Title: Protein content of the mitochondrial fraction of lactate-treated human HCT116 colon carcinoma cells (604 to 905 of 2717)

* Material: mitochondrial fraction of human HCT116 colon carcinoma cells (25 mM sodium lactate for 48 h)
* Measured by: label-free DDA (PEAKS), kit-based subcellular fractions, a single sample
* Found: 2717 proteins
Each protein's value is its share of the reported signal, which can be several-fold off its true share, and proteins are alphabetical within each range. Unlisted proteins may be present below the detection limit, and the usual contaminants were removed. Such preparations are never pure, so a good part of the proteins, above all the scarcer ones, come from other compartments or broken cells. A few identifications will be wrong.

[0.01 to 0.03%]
Acetyl-CoA acetyltransferase, mitochondrial (ACAT1); ATP-citrate synthase (ACLY); Acyl-coenzyme A thioesterase 9, mitochondrial (ACOT9); Agrin (AGRN); Adenylate kinase 2, mitochondrial (AK2); CD166 antigen (ALCAM); Fructose-bisphosphate aldolase A (ALDOA); ADP-ribosylation factor 6 (ARF6); ATPase inhibitor, mitochondrial (ATP5IF1); ATP synthase F(0) complex subunit j, mitochondrial (ATP5MJ); BAG family molecular chaperone regulator 2 (BAG2); Bcl-2-associated transcription factor 1 (BCLAF1).
Calcyclin-binding protein (CACYBP); Multifunctional protein CAD (CAD); Caspase recruitment domain-containing protein 19 (CARD19); CD109 antigen (CD109); CD81 antigen (CD81); Creatine kinase U-type, mitochondrial (CKMT1A); Chloride intracellular channel protein 1 (CLIC1); Mitochondrial disaggregase (CLPB); Putative lipid scramblase CLPTM1 (CLPTM1); COX assembly mitochondrial protein homolog (CMC1); COX assembly mitochondrial protein 2 homolog (CMC2); Coatomer subunit alpha (COPA).
Exportin-2 (CSE1L); Cytochrome c (CYCS); Lanosterol 14-alpha demethylase (CYP51A1); Dolichyl-diphosphooligosaccharide--protein glycosyltransferase subunit DAD1 (DAD1); ATP-dependent RNA helicase DDX1 (DDX1); Probable ATP-dependent RNA helicase DDX17 (DDX17); Spliceosome RNA helicase DDX39B (DDX39B); Dehydrogenase/reductase SDR family member 7 (DHRS7); Distal membrane-arm assembly complex protein 1 (DMAC1); DnaJ homolog subfamily A member 2 (DNAJA2); Dolichol-phosphate mannosyltransferase subunit 1 (DPM1); 3-beta-hydroxysteroid-Delta(8),Delta(7)-isomerase (EBP).
Epidermal growth factor receptor (EGFR); Eukaryotic translation initiation factor 3 subunit B (EIF3B); Eukaryotic translation initiation factor 3 subunit I (EIF3I); ER membrane protein complex subunit 1 (EMC1); Ephrin type-A receptor 2 (EPHA2); Bifunctional glutamate/proline--tRNA ligase (EPRS1); Erlin-1 (ERLIN1); Electron transfer flavoprotein subunit alpha, mitochondrial (ETFA); RNA-binding protein EWS (EWSR1); Exonuclease 3'-5' domain-containing protein 2 (EXD2); Junctional adhesion molecule A (F11R); rRNA 2'-O-methyltransferase fibrillarin (FBL).
Glycine cleavage system H protein, mitochondrial (GCSH); Guanine nucleotide-binding protein G(i) subunit alpha-2 (GNAI2); Guanine nucleotide-binding protein G(i) subunit alpha-3 (GNAI3); Guanine nucleotide-binding protein G(I)/G(S)/G(O) subunit gamma-5 (GNG5); Golgin subfamily B member 1 (GOLGB1); Glypican-4 (GPC4); Progranulin (GRN); Gelsolin (GSN); Glutathione S-transferase P (GSTP1); Histidine--tRNA ligase, mitochondrial (HARS2); HLA class I histocompatibility antigen, C alpha chain (HLA-C); Signal peptide peptidase (HM13).
Heterogeneous nuclear ribonucleoprotein A0 (HNRNPA0); Heterogeneous nuclear ribonucleoprotein A3 (HNRNPA3); Heterogeneous nuclear ribonucleoprotein D0 (HNRNPD); Hypoxia up-regulated protein 1 (HYOU1); Cation-independent mannose-6-phosphate receptor (IGF2R); Lysine--tRNA ligase (KARS1); Far upstream element-binding protein 2 (KHSRP); Galectin-3 (LGALS3); LIM domain and actin-binding protein 1 (LIMA1); Vesicular integral-membrane protein VIP36 (LMAN2); Lanosterol synthase (LSS); Core histone macro-H2A.1 (MACROH2A1).
Mannosyl-oligosaccharide 1,2-alpha-mannosidase IA (MAN1A1); Matrin-3 (MATR3); Mitofusin-1 (MFN1); Transport and Golgi organization protein 1 homolog (MIA3); Proliferation marker protein Ki-67 (MKI67); Mitochondrial pyruvate carrier 2 (MPC2); Large ribosomal subunit protein bL17m (MRPL17); Large ribosomal subunit protein uL18m (MRPL18); Large ribosomal subunit protein bL20m (MRPL20); Large ribosomal subunit protein bL32m (MRPL32); Large ribosomal subunit protein mL42 (MRPL42); Large ribosomal subunit protein uL29m (MRPL47).
Large ribosomal subunit protein mL48 (MRPL48); Large ribosomal subunit protein mL52 (MRPL52); Large ribosomal subunit protein mL54 (MRPL54); Large ribosomal subunit protein mL55 (MRPL55); Small ribosomal subunit protein uS10m (MRPS10); Large ribosomal subunit protein mL66 (MRPS18A); Small ribosomal subunit protein mS40 (MRPS18B); Small ribosomal subunit protein mS23 (MRPS23); Small ribosomal subunit protein mS31 (MRPS31); Small ribosomal subunit protein mS35 (MRPS35); Small ribosomal subunit protein uS7m (MRPS7); NADH-ubiquinone oxidoreductase chain 4 (MT-ND4).
Mitochondrial fission process protein 1 (MTFP1); Mitochondrial fission regulator 1-like (MTFR1L); Unconventional myosin-XIX (MYO19); Nucleosome assembly protein 1-like 1 (NAP1L1); NADH dehydrogenase [ubiquinone] 1 alpha subcomplex subunit 1 (NDUFA1); NADH dehydrogenase [ubiquinone] 1 alpha subcomplex assembly factor 3 (NDUFAF3); NADH dehydrogenase [ubiquinone] 1 beta subcomplex subunit 2, mitochondrial (NDUFB2); NADH dehydrogenase [ubiquinone] flavoprotein 3, mitochondrial (NDUFV3); Protein NipSnap homolog 2 (NIPSNAP2); Sterol-4-alpha-carboxylate 3-dehydrogenase, decarboxylating (NSDHL); Proliferation-associated protein 2G4 (PA2G4); Bifunctional phosphoribosylaminoimidazole carboxylase/phosphoribosylaminoimidazole succinocarboxamide synthetase (PAICS).
[Pyruvate dehydrogenase [acetyl-transferring]]-phosphatase 1, mitochondrial (PDP1); D-3-phosphoglycerate dehydrogenase (PHGDH); Perilipin-3 (PLIN3); Plexin-B2 (PLXNB2); Probable thioesterase PNKD (PNKD); DNA-directed RNA polymerase, mitochondrial (POLRMT); Pre-mRNA-processing-splicing factor 8 (PRPF8); 26S proteasome non-ATPase regulatory subunit 2 (PSMD2); Small ribosomal subunit protein mS39 (PTCD3); Prostaglandin E synthase 2 (PTGES2); Prostaglandin E synthase 3 (PTGES3); Inactive tyrosine-protein kinase 7 (PTK7).
Tyrosine-protein phosphatase non-receptor type 1 (PTPN1); Ras-related protein Rab-1A (RAB1A); Ras-related protein Rab-1B (RAB1B); Ras-related protein Rab-21 (RAB21); Ras-related protein Rab-2A (RAB2A); Ras-related C3 botulinum toxin substrate 1 (RAC1); RNA-binding protein 14 (RBM14); Regulator of chromosome condensation (RCC1); Reticulocalbin-1 (RCN1); Retinol dehydrogenase 11 (RDH11); Retinol dehydrogenase 14 (RDH14); Rho-related GTP-binding protein RhoG (RHOG).
Replication protein A 70 kDa DNA-binding subunit (RPA1); Large ribosomal subunit protein eL31 (RPL31); Large ribosomal subunit protein eL34 (RPL34); Large ribosomal subunit protein uL29 (RPL35); Large ribosomal subunit protein eL33 (RPL35A); Large ribosomal subunit protein eL36 (RPL36); Large ribosomal subunit protein eL43 (RPL37A); Small ribosomal subunit protein eS10 (RPS10); Small ribosomal subunit protein uS15 (RPS13); Small ribosomal subunit protein uS19 (RPS15); Small ribosomal subunit protein eS17 (RPS17); Small ribosomal subunit protein uS10 (RPS20).
Small ribosomal subunit protein eS24 (RPS24); Small ribosomal subunit protein eS25 (RPS25); Small ribosomal subunit protein eS26 (RPS26); Ubiquitin-ribosomal protein eS31 fusion protein (RPS27A); Small ribosomal subunit protein uS4 (RPS9); Ribosomal L1 domain-containing protein 1 (RSL1D1); RuvB-like 1 (RUVBL1); RuvB-like 2 (RUVBL2); Protein S100-A14 (S100A14); Syndecan-4 (SDC4); Protein transport protein Sec61 subunit beta (SEC61B); Splicing factor 3A subunit 3 (SF3A3).
Splicing factor 3B subunit 2 (SF3B2); Sphingosine-1-phosphate lyase 1 (SGPL1); Mitochondrial adenyl nucleotide antiporter SLC25A25 (SLC25A25); Solute carrier family 25 member 32 (SLC25A32); Solute carrier family 2, facilitated glucose transporter member 1 (SLC2A1); Sarcolemmal membrane-associated protein (SLMAP); U1 small nuclear ribonucleoprotein A (SNRPA); U1 small nuclear ribonucleoprotein C (SNRPC); Sorbitol dehydrogenase (SORD); Signal peptidase complex subunit 2 (SPCS2); Signal peptidase complex subunit 3 (SPCS3); Spectrin alpha chain, non-erythrocytic 1 (SPTAN1).
Squalene monooxygenase (SQLE); Signal recognition particle receptor subunit beta (SRPRB); Transducin beta-like protein 2 (TBL2); Thyroid hormone receptor-associated protein 3 (THRAP3); Tubulointerstitial nephritis antigen-like (TINAGL1); Transmembrane 9 superfamily member 4 (TM9SF4); Transmembrane protein 223 (TMEM223); Transmembrane protein 70, mitochondrial (TMEM70); Transcription intermediary factor 1-beta (TRIM28); Thioredoxin (TXN); Splicing factor U2AF 35 kDa subunit (U2AF1); Splicing factor U2AF 65 kDa subunit (U2AF2).
Ubiquitin-conjugating enzyme E2 L3 (UBE2L3); Ubiquinol-cytochrome c reductase complex assembly factor 4 (UQCC4); Vesicle-associated membrane protein-associated protein B/C (VAPB); WD repeat-containing protein 1 (WDR1); Exportin-1 (XPO1); Y-box-binding protein 1 (YBX1); 14-3-3 protein gamma (YWHAG); 14-3-3 protein theta (YWHAQ); CAAX prenyl protease 1 homolog (ZMPSTE24); Zinc finger protein 638 (ZNF638).

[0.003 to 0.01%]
Mitochondrial potassium channel ATP-binding subunit (ABCB8); ATP-binding cassette sub-family D member 3 (ABCD3); Actin-related protein 3 (ACTR3); Disintegrin and metalloproteinase domain-containing protein 10 (ADAM10); Activator of 90 kDa heat shock protein ATPase homolog 1 (AHSA1); THO complex subunit 4 (ALYREF); AP-2 complex subunit beta (AP2B1); Adenine phosphoribosyltransferase (APRT); Rho GDP-dissociation inhibitor 1 (ARHGDIA); Atlastin-3 (ATL3); Sodium/potassium-transporting ATPase subunit beta-1 (ATP1B1); Branched-chain alpha-ketoacid dehydrogenase kinase (BCKDK); Mitochondrial chaperone BCS1 (BCS1L); Coiled-coil domain-containing protein 127 (CCDC127); Cadherin-3 (CDH3); Small ribosomal subunit protein mS37 (CHCHD1); Coiled-coil-helix-coiled-coil-helix domain-containing protein 2 (CHCHD2).
Choline dehydrogenase, mitochondrial (CHDH); Charged multivesicular body protein 4b (CHMP4B); ATP-dependent clpX-like chaperone, mitochondrial (CLPX); 2',3'-cyclic-nucleotide 3'-phosphodiesterase (CNP); Cytochrome c oxidase assembly factor 1 homolog (COA1); Coatomer subunit gamma-1 (COPG1); Coronin-1C (CORO1C); Cytochrome c oxidase subunit 8A, mitochondrial (COX8A); Aspartate--tRNA ligase, cytoplasmic (DARS1); Drebrin (DBN1); DnaJ homolog subfamily B member 1 (DNAJB1); Elongation factor 1-delta (EEF1D); Eukaryotic translation initiation factor 3 subunit C (EIF3C); Eukaryotic translation initiation factor 5B (EIF5B); Epoxide hydrolase 1 (EPHX1); Electron transfer flavoprotein subunit beta (ETFB); Envoplakin (EVPL).
Flap endonuclease 1 (FEN1); Peptidyl-prolyl cis-trans isomerase FKBP4 (FKBP4); Growth hormone-inducible transmembrane protein (GHITM); Guanine nucleotide-binding protein G(s) subunit alpha isoforms XLas (GNAS); Guanine nucleotide-binding protein G(I)/G(S)/G(O) subunit gamma-12 (GNG12); HLA class I histocompatibility antigen, B alpha chain (HLA-B); High mobility group protein B2 (HMGB2); Heterogeneous nuclear ribonucleoprotein H (HNRNPH1); Heterogeneous nuclear ribonucleoprotein R (HNRNPR); Heterochromatin protein 1-binding protein 3 (HP1BP3); Isoleucine--tRNA ligase, cytoplasmic (IARS1); Isocitrate dehydrogenase [NAD] subunit alpha, mitochondrial (IDH3A); Leucine--tRNA ligase, cytoplasmic (LARS1); Lipolysis-stimulated lipoprotein receptor (LSR); Cation-dependent mannose-6-phosphate receptor (M6PR); Membrane-bound acylglycerophosphatidylinositol O-acyltransferase MBOAT7 (MBOAT7); NAD-dependent malic enzyme, mitochondrial (ME2).
Mitochondrial pyruvate carrier 1 (MPC1); Large ribosomal subunit protein uL30m (MRPL30); Large ribosomal subunit protein bL35m (MRPL35); Small ribosomal subunit protein mS27 (MRPS27); Small ribosomal subunit protein mS34 (MRPS34); Small ribosomal subunit protein bS6m (MRPS6); Small ribosomal subunit protein uS9m (MRPS9); Methylsterol monooxygenase 1 (MSMO1); Bifunctional methylenetetrahydrofolate dehydrogenase/cyclohydrolase, mitochondrial (MTHFD2); Mitochondrial nucleoid-associated protein 1 (MTNAP1); Unconventional myosin-Id (MYO1D); NF-X1-type zinc finger protein NFXL1 (NFXL1); NAD(P)H dehydrogenase [quinone] 1 (NQO1); Vesicle-fusing ATPase (NSF); Nuclear pore complex protein Nup93 (NUP93); 2-oxoglutarate dehydrogenase complex component E1 (OGDH); Metalloendopeptidase OMA1, mitochondrial (OMA1).
Pyruvate dehydrogenase protein X component, mitochondrial (PDHX); Protein disulfide-isomerase A4 (PDIA4); PDZ and LIM domain protein 5 (PDLIM5); Plakophilin-3 (PKP3); Procollagen-lysine,2-oxoglutarate 5-dioxygenase 1 (PLOD1); Patatin-like phospholipase domain-containing protein 6 (PNPLA6); Peroxiredoxin-6 (PRDX6); Pre-mRNA-processing factor 40 homolog A (PRPF40A); 26S proteasome regulatory subunit 7 (PSMC2); Ras-related protein Rab-18 (RAB18); Ras-related protein Rab-6A (RAB6A); RNA-binding protein 25 (RBM25); Ribonuclease inhibitor (RNH1); Large ribosomal subunit protein uL24 (RPL26); Small ribosomal subunit protein uS8 (RPS15A); Small ribosomal subunit protein eS19 (RPS19); Small ribosomal subunit protein uS12 (RPS23).
Protein S100-A10 (S100A10); Protein S100-A16 (S100A16); Scavenger receptor class B member 1 (SCARB1); Lysosome membrane protein 2 (SCARB2); Translocation protein SEC63 homolog (SEC63); SERPINE1 mRNA-binding protein 1 (SERBP1); Splicing factor 1 (SF1); Splicing factor 3A subunit 2 (SF3A2); Proton-coupled zinc antiporter SLC30A9, mitochondrial (SLC30A9); Small nuclear ribonucleoprotein E (SNRPE); Small nuclear ribonucleoprotein F (SNRPF); Signal peptidase complex subunit 1 (SPCS1); Kunitz-type protease inhibitor 2 (SPINT2); Sequestosome-1 (SQSTM1); Signal recognition particle receptor subunit alpha (SRPRA); Surfeit locus protein 4 (SURF4); Synaptophysin-like protein 1 (SYPL1).
Tudor and KH domain-containing protein (TDRKH); Dimethyladenosine transferase 1, mitochondrial (TFB1M); Mitochondrial import inner membrane translocase subunit Tim29 (TIMM29); Tight junction protein 1 (TJP1); Transmembrane emp24 domain-containing protein 4 (TMED4); Transmembrane protein 33 (TMEM33); UBX domain-containing protein 4 (UBXN4); Cytochrome b-c1 complex subunit 10 (UQCR11); Protein Wnt-16 (WNT16); 14-3-3 protein beta/alpha (YWHAB).